**Itgae, Integrin alpha-E in Mus musculus**

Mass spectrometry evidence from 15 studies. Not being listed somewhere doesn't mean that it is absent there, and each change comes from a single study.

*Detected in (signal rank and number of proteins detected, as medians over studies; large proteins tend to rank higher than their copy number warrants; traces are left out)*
• induced regulatory T cells [#1400 of 3800 (1 study)]
• naive CD8+ T cells [#1900 of 4700 (2 studies, 1100 to 2600)]
• skeletal muscle [#1900 of 4600 (1 study)]
• spleen T cells [#2200 of 3300 (1 study)]
• T cells [#3000 of 6100 (1 study)]
• γδT17 cells [#3200 of 6100 (1 study)]
• CD8 T cells [#3500 of 6700 (4 studies, 2600 to 4500)]
• CD4+ T cells [#4400 of 7100 (1 study)]
• spinal cord macrophages [#5000 of 8400 (1 study)]

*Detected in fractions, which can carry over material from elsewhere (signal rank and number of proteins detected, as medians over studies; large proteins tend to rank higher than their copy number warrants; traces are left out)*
• induced regulatory T cells, cell surface [#94 of 2400 (1 study)]
• T-cell blasts, T-cell immunological synaptosomes [#540 of 3300 (1 study)]
• T-cell blasts, exosomes [#910 of 3500 (1 study)]

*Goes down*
• mouse CD8 T cells activated and expanded in culture for 8 days | Dot1l knockout vs wild type | 2.3x (n=4)
• mouse CD8 T cells activated and expanded in culture for 8 days | SGC-0946 vs DMSO | 1.6x (n=4)
• activated OT-1 CD8 T cells expanded in culture from mouse lymph nodes, fixed and sorted by cell cycle phase | late G1 (high phospho-Rb) vs G0/early G1 (low phospho-Rb) | 1.6x (n=3)
• CD8+ T cells from wild-type mice | CD3/CD28 stimulation for 48 h vs not stimulated, Foxk1 knockout | 5.3x (n=4)
• subcutaneous white adipose tissue of male C57BL/6J mice | cold (5 °C) vs thermoneutral (30 °C), 3 weeks | 2.3x (n=5)
• in vitro-expanded IL-17-producing γδ T cells from mouse lymph nodes | IL-1β and IL-23 (psoriatic) vs IL-7 alone (homeostatic) | 1.9x (n=12)

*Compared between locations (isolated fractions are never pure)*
• Mus musculus T-cell blasts | TIS vs parental cell lysate | 130x higher (n=3)
• Mus musculus T-cell blasts | exosomes vs parental cell lysate | 43x higher (n=3)